Title: Mus musculus Mthfsl, 5-formyltetrahydrofolate cyclo-ligase

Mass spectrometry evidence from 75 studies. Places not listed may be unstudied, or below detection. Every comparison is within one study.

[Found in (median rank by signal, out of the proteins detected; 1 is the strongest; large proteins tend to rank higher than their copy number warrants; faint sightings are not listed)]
* splenic red pulp macrophages	rank 1300 of 6400 (1 study)
* kidney tubules	rank 1500 of 6100 (2 studies, 1400 to 1600)
* full-grown oocytes	rank 1400 of 4200 (1 study)
* glomerulus	rank 1900 of 7400 (2 studies, 1700 to 2200)
* lens fiber cells	rank 1100 of 2400 (1 study)
* mini-oocytes	rank 1900 of 6000 (1 study)
* liver	rank 1800 of 4800 (26 studies, middle half 1400 to 2500)
* peritoneal macrophages	rank 2300 of 6800 (1 study)
* alveolar type 2 cells	rank 1700 of 3700 (1 study)
* kidney (Mus musculus with Mouse kidney parvovirus)	rank 1300 of 2100 (1 study)
* microglia	rank 2600 of 5800 (2 studies, 2400 to 2800)
* immortalized bone marrow-derived macrophages	rank 2000 of 3200 (2 studies, 1900 to 2000)
* bone marrow-derived macrophages	rank 2800 of 6400 (2 studies, 2700 to 2800)
* CD4+ T cells	rank 3000 of 7100 (5 studies, 2200 to 4200)
* gonadal white adipocytes	rank 3200 of 7600 (1 study)
* RAW264.7 cells	rank 1900 of 2800 (1 study)
* Hoxb8-derived macrophages	rank 2600 of 5100 (2 studies, 2000 to 3200)
* spleen	rank 3100 of 7200 (2 studies, 1900 to 4200)
* gonadal adipose tissue	rank 3000 of 6400 (1 study)
* intestinal crypts	rank 2400 of 4100 (1 study)
* subcutaneous white adipose tissue	rank 3100 of 6100 (1 study)
* pancreas	rank 3600 of 7900 (1 study)
* preosteoclasts	rank 3100 of 5600 (1 study)
* pancreatic islets	rank 3500 of 7200 (2 studies, 3000 to 4000)
* lung neutrophils	rank 2800 of 4200 (1 study)
* kidney glomerulus	rank 4100 of 8800 (1 study)
* C2C12 cells	rank 3800 of 7200 (1 study)
* astrocytes	rank 3600 of 6200 (1 study)
* blood progenitor cells	rank 4200 of 8300 (1 study)
* brain endothelial cells	rank 4000 of 7200 (1 study)
* lymph node T cells	rank 4000 of 7000 (1 study)
* lung	rank 4100 of 7400 (2 studies, 3300 to 5000)
* IMG microglial cells	rank 4300 of 7700 (2 studies)
* blood myeloid cells	rank 3800 of 6000 (1 study)
* stomach	rank 4300 of 7400 (2 studies, 3900 to 4700)
* large intestine	rank 4400 of 7300 (1 study)
* MIN6 cells	rank 4700 of 8300 (1 study)
* intestine	rank 4700 of 8000 (1 study)
* CD8+ T cells	rank 4600 of 7700 (3 studies, 3100 to 4700)
* intestinal epithelial cells	rank 4800 of 7300 (1 study)
* fibroblasts	rank 5100 of 7900 (1 study)
* hippocampus	rank 4700 of 6800 (1 study)
* spinal cord stem cell cultures	rank 5300 of 7700 (1 study)

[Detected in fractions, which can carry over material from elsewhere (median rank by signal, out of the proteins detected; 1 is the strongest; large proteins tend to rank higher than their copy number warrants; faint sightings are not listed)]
* liver, mitochondria	rank 510 of 2000 (1 study)

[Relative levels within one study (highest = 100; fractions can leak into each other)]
* liver 100, kidney 69, gonadal adipose tissue 36, subcutaneous white adipose tissue 34, down to brain 6

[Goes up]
* adenine-induced chronic kidney disease vs control diet, both vehicle-treated — tibial cortical bone of adult male C57BL/6JCrl mice with bone marrow removed — 1.9-fold (n=5)
* 4 weeks vs 1 week of age — kidney of C57BL/6J mice — 2.4-fold (n=10)
* Slc6a6 (TauT) knockout vs wild type — Lin-negative leukemia stem cells sorted from spleens of leukemic mice — 1.5-fold (n=5)
* 4 weeks vs 1 week of age — spleen of C57BL/6J mice — 1.8-fold (n=10)

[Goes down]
* CD3/CD28 activation for 24 h vs non-stimulated, empty vector — primary CD4+ T cells from mice transduced with an empty vector — 1.5-fold (n=4)
* CD3/CD28 activation for 48 h vs non-stimulated, empty vector — primary CD4+ T cells from mice transduced with an empty vector — 2.2-fold (n=4)
* CD3/CD28 stimulation for 48 h vs not stimulated, Foxk1 knockout — CD8+ T cells from wild-type mice — 3.2-fold (n=4)
* LPS (24 h) vs untreated, in wild type cells — immortalized adult-derived mouse microglial (IMG) cells — 1.7-fold (n=3)
* IL-4 vs untreated — cultured primary mouse mast cells — 2.2-fold (n=4)
* IgE and IL-4 vs untreated — cultured primary mouse mast cells — 4.3-fold (n=4)
* 8F mini-oocytes (day 21) vs in vivo fully grown oocytes — oocyte-like cells (mini-oocytes) induced in culture from mouse embryonic stem cells vs fully grown oocytes collected from ovaries of mice — 1.8-fold (n=3)

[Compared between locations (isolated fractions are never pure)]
* kidney vs liver, ZT7 — Mus musculus nuclear extract — 2.3-fold higher (n=3)
* lobule layer 8 vs lobule layer 1 — hepatocytes sorted by CD73 and E-cadherin from mouse liver — 1.7-fold higher (n=5)
* lung vs liver, ZT10 — Mus musculus nuclear extract — 6.7-fold lower (n=3)